== Large ribosomal subunit protein eL28 (RPL28), Macaca fascicularis ==

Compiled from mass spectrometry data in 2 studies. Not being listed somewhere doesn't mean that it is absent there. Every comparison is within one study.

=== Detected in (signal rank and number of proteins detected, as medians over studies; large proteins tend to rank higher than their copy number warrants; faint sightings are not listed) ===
spinal cord | rank 2300 of 5200 (1 study)
cerebral cortex | rank 3100 of 5300 (1 study)

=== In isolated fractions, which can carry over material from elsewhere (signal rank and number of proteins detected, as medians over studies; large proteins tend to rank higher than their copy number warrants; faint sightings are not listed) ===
cerebral cortex, synaptosomes | rank 2100 of 7900 (1 study)